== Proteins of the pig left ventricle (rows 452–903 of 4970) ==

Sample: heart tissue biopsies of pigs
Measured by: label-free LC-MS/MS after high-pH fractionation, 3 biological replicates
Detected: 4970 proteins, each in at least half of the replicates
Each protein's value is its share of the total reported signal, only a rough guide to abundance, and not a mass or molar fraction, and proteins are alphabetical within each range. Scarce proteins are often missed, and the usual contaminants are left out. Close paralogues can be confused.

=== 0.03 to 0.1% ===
ADPRHL1 (ADP-ribosylhydrolase like 1); ALDH7A1 (aldehyde dehydrogenase 7 family, member A1); ATP1B1 (Sodium/potassium-transporting ATPase subunit beta-1); ATP5MF (ATP synthase F(0) complex subunit f, mitochondrial); C19orf70 (chromosome 19 open reading frame 70); CAPZA2 (Sus scrofa capping protein (actin filament) muscle Z-line, alpha 2 (CAPZA2), mRNA.); CLIP1 (CAP-GLY domain containing linker protein 1); DDX1 (Uncharacterized protein); DMD (Sus scrofa dystrophin (DMD), mRNA.); DNM1L; ELOB (transcription elongation factor B (SIII), polypeptide 2 (18kDa, elongin B)); ENDOG (endonuclease G); ENSSSCG00000000430 (Uncharacterized protein); ENSSSCG00000002550 (chromosome 14 open reading frame 2).
ENSSSCG00000003007 (Uncharacterized protein); ENSSSCG00000006395 (transgelin 2); ENSSSCG00000017807 (glyoxalase domain containing 4); ENSSSCG00000022645 (H2A histone family, member X); ENSSSCG00000025567 (Fascin); ENSSSCG00000029337 (Uncharacterized protein); ENSSSCP00000017344 (septin 2); GSTO1 (Glutathione S-transferase omega-1); HNRNPM (heterogeneous nuclear ribonucleoprotein M); HP1BP3 (heterochromatin protein 1, binding protein 3); IMPA1 (inositol(myo)-1(or 4)-monophosphatase 1); KIF5B (Uncharacterized protein); KPNB1 (karyopherin (importin) beta 1); LAMA4 (Uncharacterized protein).
LUM (lumican); MCEE (methylmalonyl CoA epimerase); NAP1L4 (nucleosome assembly protein 1-like 4); NDUFB9 (NADH dehydrogenase (ubiquinone) 1 beta subcomplex, 9, 22kDa); NDUFV3 (NADH dehydrogenase (ubiquinone) flavoprotein 3, 10kDa); NEXN (nexilin (F actin binding protein)); NHLRC2 (NHL repeat-containing protein 2); PDIA6 (Sus scrofa protein disulfide isomerase family A, member 6 (PDIA6), mRNA.); PRELP (proline/arginine-rich end leucine-rich repeat protein); PSMA2 (Proteasome subunit alpha type); PSMC6 (proteasome (prosome, macropain) 26S subunit, ATPase, 6); RMDN1 (regulator of microtubule dynamics 1); RPL13 (ribosomal protein L13); RPL13A (Sus scrofa ribosomal protein L13a (RPL13A), transcript variant 1, mRNA.).
RPL19; RPL3 (ribosomal protein L3); RPS13 (40S ribosomal protein S13); RPS2E (ribosomal protein S2); SELENBP1 (selenium binding protein 1); SNTA1 (syntrophin, alpha 1); TKT (Sus scrofa transketolase (TKT), mRNA.); TXN (Sus scrofa thioredoxin (TXN), mRNA.); YWHAH (tyrosine 3-monooxygenase/tryptophan 5-monooxygenase activation protein, eta).

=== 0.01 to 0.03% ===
ABCB6 (ATP-binding cassette, sub-family B (MDR/TAP), member 6); ABLIM1 (actin binding LIM protein 1); ACSF3 (acyl-CoA synthetase family member 3); ACSS2 (acyl-CoA synthetase short-chain family member 2); ACTR1A (Alpha-centractin); ACTR2 (Sus scrofa ARP2 actin-related protein 2 homolog (yeast) (ACTR2), mRNA.); ACTR3 (Sus scrofa ARP3 actin-related protein 3 homolog (yeast) (ACTR3), mRNA.); ADD1 (Adducin 1 (Alpha)); ADD3 (adducin 3 (gamma)); AGRN (Uncharacterized protein); AHCY (Sus scrofa adenosylhomocysteinase (AHCY), mRNA.); AIMP1 (Sus scrofa aminoacyl tRNA synthetase complex-interacting multifunctional protein 1 (AIMP1), mRNA.); AKAP12 (A kinase (PRKA) anchor protein 12); AKR1A1 (aldo-keto reductase family 1, member A1 (aldehyde reductase)); ALCAM (activated leukocyte cell adhesion molecule); ALDH9A1 (aldehyde dehydrogenase 9 family, member A1); ANKRD1 (Sus scrofa cardiac ankyrin repeat protein (CARP), mRNA.).
ANXA7 (annexin A7); AP2A1 (adaptor-related protein complex 2, alpha 1 subunit); APOA4 (apolipoprotein A-IV); APOC3 (Apolipoprotein C-III); APOO (apolipoprotein O); ARCN1 (archain 1); ARL6IP5 (Sus scrofa ADP-ribosylation-like factor 6 interacting protein 5 (ARL6IP5), mRNA.); ARVCF (armadillo repeat gene deleted in velocardiofacial syndrome); ATAD1 (ATPase family, AAA domain containing 1); BAG3 (BCL2-associated athanogene 3); BCAM (basal cell adhesion molecule (Lutheran blood group)); BCAP31 (B-cell receptor-associated protein 31); BCKDK (branched chain ketoacid dehydrogenase kinase); BCL2L13 (BCL2-like 13 (apoptosis facilitator)); BDH2 (Uncharacterized protein); BLVRB (biliverdin reductase B (flavin reductase (NADPH))); BRP44 (mitochondrial pyruvate carrier 2).
BSG (basigin (Ok blood group)); C14orf166 (chromosome 14 open reading frame 166); C1orf123 (chromosome 1 open reading frame 123); CA1 (carbonic anhydrase I); CA2 (carbonic anhydrase II); CAND1 (Uncharacterized protein); CAP1 (CAP, adenylate cyclase-associated protein 1 (yeast)); CAP2 (Adenylyl cyclase-associated protein); CAPN1 (Calpain-1 catalytic subunit); CAPN2 (calpain 2, (m/II) large subunit); CAPNS1 (Sus scrofa calpain, small subunit 1 (CAPNS1), mRNA.); CAPZB (Sus scrofa capping protein (actin filament) muscle Z-line, beta (CAPZB), mRNA.); CAV1 (Sus scrofa caveolin 1, caveolae protein, 22kDa (CAV1), mRNA.); CBR4 (carbonyl reductase 4); CD36 (Sus scrofa CD36 molecule (thrombospondin receptor) (CD36), mRNA.); CDC37 (Sus scrofa cell division cycle 37 homolog (S. cerevisiae) (CDC37), mRNA.); CDC42 (Sus scrofa cell division cycle 42 (GTP binding protein, 25kDa) (CDC42), mRNA.).
CDH13 (cadherin 13); CES1 (Sus scrofa carboxylesterase 1 (CES1), mRNA.); CFL1 (cofilin 1 (non-muscle)); CHCHD10 (coiled-coil-helix-coiled-coil-helix domain containing 10); CKAP4 (cytoskeleton-associated protein 4); CKB (creatine kinase, brain); CLIC5 (chloride intracellular channel 5); CLU (Sus scrofa clusterin (CLU), mRNA.); CMPK1 (UMP-CMP kinase); CNDP2; COA3 (cytochrome c oxidase assembly factor 3); COL6A1 (collagen, type VI, alpha 1); COPA (coatomer protein complex, subunit alpha); COPB2 (coatomer protein complex, subunit beta 2 (beta prime)); COPS2 (COP9 signalosome subunit 2); COPS4 (COP9 signalosome complex subunit 4); COQ5 (coenzyme Q5 homolog, methyltransferase (S. cerevisiae)).
CORO1B (coronin, actin binding protein, 1B); COX7A1 (Sus scrofa cytochrome c oxidase polypeptide VIIa-muscle/heart (COX7A1), nuclear gene encoding mitochondrial protein, mRNA.); COX7C (Sus scrofa cytochrome c oxidase subunit VIIc (COX7C), nuclear gene encoding mitochondrial protein, mRNA.); CPNE3 (copine III); CSRP1 (cysteine and glycine-rich protein 1); CSTB (Cystatin-B); CTNNB1 (Sus scrofa catenin (cadherin-associated protein), beta 1, 88kDa (CTNNB1), mRNA.); CTNND1 (catenin (cadherin-associated protein), delta 1); CTSB (Sus scrofa cathepsin B (CTSB), mRNA.); CUTA (cutA divalent cation tolerance homolog (E. coli)); DAG1 (dystroglycan 1 (dystrophin-associated glycoprotein 1)); DARS (aspartyl-tRNA synthetase); DCN (Sus scrofa decorin (DCN), mRNA.); DDX17 (DEAD (Asp-Glu-Ala-Asp) box helicase 17); DDX39B (Spliceosome RNA helicase DDX39B); DDX3X (Uncharacterized protein); DHDH (Sus scrofa dimeric dihydrodiol dehydrogenase (SUS2DD), mRNA.).
DNAJA2 (DnaJ (Hsp40) homolog, subfamily A, member 2); DNM2 (dynamin 2); DNPEP (aspartyl aminopeptidase); DUSP3 (dual specificity phosphatase 3); DYSF; ECHDC3 (enoyl CoA hydratase domain containing 3); EEA1 (early endosome antigen 1); EEF1B (Elongation factor 1-beta); EHD4 (EH-domain containing 4); EIF2S1 (eukaryotic translation initiation factor 2, subunit 1 alpha, 35kDa); EIF4A2 (Sus scrofa eukaryotic translation initiation factor 4A2 (EIF4A2), mRNA.); EIF4G1 (eukaryotic translation initiation factor 4 gamma, 1); ELOC (transcription elongation factor B (SIII), polypeptide 1 (15kDa, elongin C)); ENSSSCG00000000377 (Uncharacterized protein); ENSSSCG00000000905 (NADH dehydrogenase (ubiquinone) 1 alpha subcomplex, 12); ENSSSCG00000000908 (ubiquitin-conjugating enzyme E2N); ENSSSCG00000001672 (cysteine-rich protein 3).
ENSSSCG00000002351 (Uncharacterized protein); ENSSSCG00000002538; ENSSSCG00000002860 (programmed cell death 5); ENSSSCG00000003343 (Uncharacterized protein); ENSSSCG00000004735; ENSSSCG00000004963 (Uncharacterized protein); ENSSSCG00000005422 (nipsnap homolog 3A (C. elegans)); ENSSSCG00000005826 (phosphohistidine phosphatase 1); ENSSSCG00000006260 (Uncharacterized protein); ENSSSCG00000006669 (histone cluster 2, H2ac); ENSSSCG00000007843 (Uncharacterized protein); ENSSSCG00000008046 (phosphoglycolate phosphatase); ENSSSCG00000008291 (bolA family member 3); ENSSSCG00000010077 (Uncharacterized protein); ENSSSCG00000011952 (ribosomal protein L24); ENSSSCG00000012274 (NADH dehydrogenase (ubiquinone) 1 beta subcomplex, 11, 17.3kDa); ENSSSCG00000013542 (caseinolytic mitochondrial matrix peptidase proteolytic subunit).
ENSSSCG00000013596 (Uncharacterized protein); ENSSSCG00000013607 (Uncharacterized protein); ENSSSCG00000013728 (arsA arsenite transporter, ATP-binding, homolog 1 (bacterial)); ENSSSCG00000013889 (ribosomal protein L18a); ENSSSCG00000014883 (adipogenesis associated, Mth938 domain containing); ENSSSCG00000015103 (ribosomal protein S25); ENSSSCG00000017267; ENSSSCG00000017383 (amine oxidase, copper containing 3); ENSSSCG00000017783 (myosin XVIIIA); ENSSSCG00000020706; ENSSSCG00000020775 (Uncharacterized protein); ENSSSCG00000022174 (Uncharacterized protein); ENSSSCG00000022867; ENSSSCG00000024638; ENSSSCG00000024692 (ribosome binding protein 1); ENSSSCG00000025003 (RuvB-like AAA ATPase 1); ENSSSCG00000025688 (cytochrome c oxidase subunit VIa polypeptide 2).
ENSSSCG00000025868 (Uncharacterized protein); ENSSSCG00000026242 (Uncharacterized protein); ENSSSCG00000026418; ENSSSCG00000026507 (Uncharacterized protein); ENSSSCG00000026558 (Uncharacterized protein); ENSSSCG00000026807 (NADH dehydrogenase (ubiquinone) 1 beta subcomplex, 4, 15kDa); ENSSSCG00000027658 (Uncharacterized protein); ENSSSCG00000027757 (fission 1 (mitochondrial outer membrane) homolog (S. cerevisiae)); ENSSSCG00000028626 (Uncharacterized protein); ENSSSCG00000028726 (Uncharacterized protein); ENSSSCG00000028800 (Uncharacterized protein); ENSSSCG00000029546 (Uncharacterized protein); ENSSSCG00000029846 (Uncharacterized protein); ENSSSCG00000030023 (histone cluster 1, H1b); ENSSSCG00000030072; ENSSSCG00000030265 (Uncharacterized protein); ENSSSCG00000030295 (Uncharacterized protein).
ENSSSCG00000030364 (ethylmalonic encephalopathy 1); ENSSSCG00000030385 (Uncharacterized protein); ENSSSCP00000009590 (septin 11); ENSSSCP00000011541 (mitochondrial amidoxime reducing component 2); ENSSSCP00000015196 (septin 8); EPB41L2 (Uncharacterized protein); ERG (v-ets avian erythroblastosis virus E26 oncogene homolog); ERP29 (endoplasmic reticulum protein 29); ESYT1 (extended synaptotagmin-like protein 1); F2 (coagulation factor II (thrombin)); FABP3 (Uncharacterized protein); FAM129A (family with sequence similarity 129, member A); FARSA (phenylalanyl-tRNA synthetase, alpha subunit); FBN1; FECH (ferrochelatase); FERMT2 (fermitin family member 2); FHL2 (four and a half LIM domains 2).
FKBP4 (FK506 binding protein 4, 59kDa); FN1 (fibronectin 1); FNBP1L (formin binding protein 1-like); FUBP1 (Uncharacterized protein); FXR1 (fragile X mental retardation, autosomal homolog 1); G3BP2 (GTPase activating protein (SH3 domain) binding protein 2); GALK1 (galactokinase 1); GANAB (glucosidase, alpha); GAPDHS (glyceraldehyde-3-phosphate dehydrogenase, spermatogenic); GARS (glycyl-tRNA synthetase); GBP1 (Sus scrofa guanylate binding protein 1, interferon-inducible (GBP1), mRNA.); GCDH (Uncharacterized protein); GDI1 (GDP dissociation inhibitor 1); GFM1 (G elongation factor, mitochondrial 1); GMPR (guanosine monophosphate reductase); GNB1 (Uncharacterized protein); GRHPR (glyoxylate reductase/hydroxypyruvate reductase).
H1FX (H1 histone family, member X); H3-3A (Histone H3.3); HBP15/L22 (Sus scrofa heparin binding protein (HBP15/L22), mRNA.); HDGF (hepatoma-derived growth factor); HDHD5 (Uncharacterized protein); HIBCH; HIP1 (huntingtin interacting protein 1); HMGB2 (Sus scrofa high mobility group box 2 (HMGB2), mRNA.); HMOX2 (heme oxygenase (decycling) 2); HNRNPA3 (heterogeneous nuclear ribonucleoprotein A3); HNRNPC (Sus scrofa heterogeneous nuclear ribonucleoprotein C (C1/C2) (HNRNPC), transcript variant 1, mRNA.); HNRNPD (heterogeneous nuclear ribonucleoprotein D (AU-rich element RNA binding protein 1, 37kDa)); HNRNPH1 (heterogeneous nuclear ribonucleoprotein H1 (H)); HSD17B4 (hydroxysteroid (17-beta) dehydrogenase 4); HSD17B8 (Sus scrofa hydroxysteroid (17-beta) dehydrogenase 8 (HSD17B8), mRNA.); HSPA2 (heat shock 70kDa protein 2); HSPB3 (Uncharacterized protein).
HUWE1 (HECT, UBA and WWE domain containing 1, E3 ubiquitin protein ligase); HYOU1 (hypoxia up-regulated 1); IAH1 (isoamyl acetate-hydrolyzing esterase 1 homolog (S. cerevisiae)); IBA57 (IBA57, iron-sulfur cluster assembly homolog (S. cerevisiae)); ICA (Sus scrofa porcine inhibitor of carbonic anhydrase (ICA), mRNA.); ILF3 (interleukin enhancer binding factor 3, 90kDa); IMPDH2 (IMP (inosine 5-monophosphate) dehydrogenase 2); ISOC1 (isochorismatase domain containing 1); ITGA5 (Uncharacterized protein); ITIH1 (Uncharacterized protein); ITIH2 (Inter-alpha-trypsin inhibitor heavy chain H2); ITIH3 (inter-alpha-trypsin inhibitor heavy chain 3); JUP (Sus scrofa junction plakoglobin (JUP), mRNA.); KARS (lysyl-tRNA synthetase); KHDRBS1; KHSRP (KH-type splicing regulatory protein); KYAT3 (cysteine conjugate-beta lyase 2).
LAMA2; LMNB2 (lamin B2); LOC733605 (Sus scrofa NADH dehydrogenase 1 beta subcomplex 6 (LOC733605), mRNA.); LTA4H (Sus scrofa leukotriene A4 hydrolase (LTA4H), mRNA.); MACF1 (microtubule-actin crosslinking factor 1); MANF (Mesencephalic astrocyte-derived neurotrophic factor); MAOB (monoamine oxidase B); MAP1B (microtubule-associated protein 1B); MAP2K2; MATR3 (matrin 3); MAVS (mitochondrial antiviral signaling protein); MCCC1 (methylcrotonoyl-CoA carboxylase 1 (alpha)); MIF (Macrophage migration inhibitory factor); MPP7 (membrane protein, palmitoylated 7 (MAGUK p55 subfamily member 7)); MUT (methylmalonyl-CoA mutase, mitochondrial precursor); MYH3 (myosin, heavy chain 3, skeletal muscle, embryonic); MYO1C (myosin IC).
MYOT (myotilin); MYPN (Uncharacterized protein); NAA50 (N(alpha)-acetyltransferase 50, NatE catalytic subunit); NAMPT (Nicotinamide phosphoribosyltransferase); NAXD (Sus scrofa carbohydrate kinase domain containing (CARKD), transcript variant 1, mRNA.); NAXE (Sus scrofa apolipoprotein A-I binding protein (APOA1BP), mRNA.); NDRG4 (NDRG family member 4); NDUFA13 (Uncharacterized protein); NDUFAB1 (NADH dehydrogenase (ubiquinone) 1, alpha/beta subcomplex, 1, 8kDa); NDUFB8 (Sus scrofa NADH dehydrogenase (ubiquinone) 1 beta subcomplex, 8, 19kDa (NDUFB8), nuclear gene encoding mitochondrial protein, mRNA.); NDUFC2 (NADH dehydrogenase [ubiquinone] 1 subunit C2); NDUFS2 (NADH dehydrogenase (ubiquinone) Fe-S protein 2, 49kDa (NADH-coenzyme Q reductase)); NDUFS5 (NADH dehydrogenase (ubiquinone) Fe-S protein 5, 15kDa (NADH-coenzyme Q reductase)); NDUFS6 (NADH dehydrogenase (ubiquinone) Fe-S protein 6, 13kDa (NADH-coenzyme Q reductase)); NES (Uncharacterized protein); NID2 (nidogen 2 (osteonidogen)); NME3 (NME/NM23 nucleoside diphosphate kinase 3).
NPG1 (Sus scrofa protegrin 3 (NPG3), mRNA.); NRAP (nebulin-related anchoring protein); NSFL1C (NSFL1 (p97) cofactor (p47)); NT5C1A (5-nucleotidase, cytosolic IA); NUMA1 (nuclear mitotic apparatus protein 1); OAT (ornithine aminotransferase); OCIAD1 (OCIA domain containing 1); OLA1 (Uncharacterized protein); OPTN (Sus scrofa optineurin (OPTN), mRNA.); PAFAH1B1 (platelet-activating factor acetylhydrolase 1b, regulatory subunit 1 (45kDa)); PAK2 (p21 protein (Cdc42/Rac)-activated kinase 2); PALMD (palmdelphin); PCBP2 (poly(rC) binding protein 2); PDP1 (pyruvate dehyrogenase phosphatase catalytic subunit 1); PFDN2 (prefoldin subunit 2); PGD (phosphogluconate dehydrogenase); PGM5.
PGRMC1 (Sus scrofa progesterone receptor membrane component 1 (PGRMC1), mRNA.); PHKA1; PKP2 (plakophilin 2); PLN (Sus scrofa phospholamban (PLN), mRNA.); PLS3 (plastin 3); PPA1 (pyrophosphatase (inorganic) 1); PPM1E (protein phosphatase, Mg2+/Mn2+ dependent, 1E); PPP1CA (Sus scrofa protein phosphatase 1 catalytic subunit alpha isoform (LOC733611), mRNA.); PPP1R7 (protein phosphatase 1, regulatory subunit 7); PROB1 (proline-rich basic protein 1); PSMA3 (Proteasome subunit alpha type); PSMA4 (proteasome (prosome, macropain) subunit, alpha type, 4); PSMA5 (Sus scrofa proteasome (prosome, macropain) subunit, alpha type, 5 (PSMA5), mRNA.); PSMA6 (Sus scrofa proteasome (prosome, macropain) subunit, alpha type, 6 (PSMA6), mRNA.); PSMA7 (proteasome (prosome, macropain) subunit, alpha type, 7); PSMB1 (proteasome (prosome, macropain) subunit, beta type, 1); PSMB4 (proteasome (prosome, macropain) subunit, beta type, 4).
PSMB7 (Proteasome subunit beta type-7); PSMC1 (proteasome (prosome, macropain) 26S subunit, ATPase, 1); PSMC2 (Uncharacterized protein); PSMC5 (26S proteasome regulatory subunit 8); PSMD11 (proteasome (prosome, macropain) 26S subunit, non-ATPase, 11); PSMD2 (proteasome (prosome, macropain) 26S subunit, non-ATPase, 2); PSMD3 (Uncharacterized protein); PSMD4 (Sus scrofa proteasome (prosome, macropain) 26S subunit, non-ATPase, 4 (PSMD4), mRNA.); PSME2 (proteasome activator complex subunit 2); PTGES2 (prostaglandin E synthase 2); PTMA (prothymosin, alpha); PURA (purine-rich element binding protein A); RAB10 (RAB10, member RAS oncogene family); RAB11B (RAB11B, member RAS oncogene family); RAB1A (RAB1A, member RAS oncogene family); RACK1 (Small ribosomal subunit protein RACK1); RAD23B (RAD23 homolog B (S. cerevisiae)).
RANBP1 (RAN binding protein 1); RAP1A; RAP2C (RAP2C, member of RAS oncogene family); RDX (radixin); RHOC (ras homolog family member C); ROCK2 (Uncharacterized protein); RPIA (ribose 5-phosphate isomerase A); RPL10A (Sus scrofa ribosomal protein L10a (RPL10A), mRNA.); RPL10L (ribosomal protein L10-like); RPL11 (ribosomal protein L11); RPL12 (60S ribosomal protein L12); RPL14 (Sus scrofa ribosomal protein L14 (RPL14), mRNA.); RPL17 (ribosomal protein L17); RPL21 (ribosomal protein L21); RPL26 (ribosomal protein L26); RPL27 (Large ribosomal subunit protein eL27); RPL27A (Uncharacterized protein).
RPL30 (ribosomal protein L30); RPL31 (Large ribosomal subunit protein eL31); RPL32 (60S ribosomal protein L32); RPL35 (Sus scrofa ribosomal protein L35 (RPL35), mRNA.); RPL35A; RPL9 (ribosomal protein L9); RPLP1 (60S acidic ribosomal protein P1); RPN1 (ribophorin I); RPS10 (ribosomal protein S10); RPS11 (Sus scrofa ribosomal protein S11 (RPS11), mRNA.); RPS12 (Small ribosomal subunit protein eS12); RPS15 (Sus scrofa ribosomal protein S15 (RPS15), mRNA.); RPS16 (40S ribosomal protein S16); RPS17 (Small ribosomal subunit protein eS17); RPS18 (Small ribosomal subunit protein uS13); RPS20 (ribosomal protein S20); RPS21 (Small ribosomal subunit protein eS21).
RPS28 (Small ribosomal subunit protein eS28); RPS3 (ribosomal protein S3); RPS5 (ribosomal protein S5); RPS6 (ribosomal protein S6); RTN4IP1 (Uncharacterized protein); RUVBL2 (RuvB-like AAA ATPase 2); S100A10 (Protein S100-A10); SARS (seryl-tRNA synthetase); SCCPDH (Sus scrofa saccharopine dehydrogenase (putative) (SCCPDH), mRNA.); SERPINA3-1 (Uncharacterized protein); SERPINB1 (Leukocyte elastase inhibitor); SERPINH1 (serpin peptidase inhibitor, clade H (heat shock protein 47), member 1, (collagen binding protein 1)); SET; SGCB (sarcoglycan, beta (43kDa dystrophin-associated glycoprotein)); SGCG; SH3BGR (SH3 domain binding glutamate-rich protein); SIRT1 (sirtuin 1).
SIRT5 (sirtuin 5); SLA-1 (Uncharacterized protein); SLC25A13 (solute carrier family 25 (aspartate/glutamate carrier), member 13); SLIRP (SRA stem-loop interacting RNA binding protein); SMARCA5 (SWI/SNF related, matrix associated, actin dependent regulator of chromatin, subfamily a, member 5); SOD1 (Sus scrofa superoxide dismutase 1, soluble (SOD1), mRNA.); SORBS1 (sorbin and SH3 domain containing 1); Ssc.41914 (Elongation factor 1-alpha); STAT1 (Sus scrofa signal transducer and activator of transcription 1, 91kDa (STAT1), mRNA.); STRN (striatin, calmodulin binding protein); SYNCRIP (synaptotagmin binding, cytoplasmic RNA interacting protein); TALDO1 (Transaldolase); TBCA (tubulin folding cofactor A); TFRC (Sus scrofa transferrin receptor (p90, CD71) (TFRC), mRNA.); TGFBI (transforming growth factor, beta-induced, 68kDa); THNSL1 (threonine synthase-like 1 (S. cerevisiae)); TIMM13 (translocase of inner mitochondrial membrane 13 homolog (yeast)).
TJP1 (Uncharacterized protein); TMPO (Sus scrofa thymopoietin (TMPO), mRNA.); TNS1 (tensin 1); TOMM70; TPP2; TPR (translocated promoter region, nuclear basket protein); TRAP1 (TNF receptor-associated protein 1); TRIM55 (tripartite motif containing 55); TUBA1B (Tubulin alpha-1B chain); TUBA8; TWF2 (Uncharacterized protein); TXLNB (taxilin beta); TXNRD1 (thioredoxin reductase 1); TXNRD2 (thioredoxin reductase 2); UBE2L3 (Sus scrofa ubiquitin-conjugating enzyme E2L 3 (UBE2L3), mRNA.); UBE2V1 (ubiquitin-conjugating enzyme E2 variant 1); UGP2 (UDP-glucose pyrophosphorylase 2).
UNC45B (unc-45 homolog B (C. elegans)); UQCR10 (Sus scrofa ubiquinol-cytochrome c reductase complex 7.2 kDa protein (UQCR10), nuclear gene encoding mitochondrial protein, mRNA.); USO1 (USO1 vesicle transport factor); USP5 (ubiquitin specific peptidase 5 (isopeptidase T)); VDAC3 (Sus scrofa voltage-dependent anion channel 1 pseudogene 5 (VDAC1P5), mRNA.); VPS11 (vacuolar protein sorting 11 homolog (S. cerevisiae)); YBX1; YBX3 (Y box binding protein 3); YWHAQ (Uncharacterized protein); ZYX (Uncharacterized protein).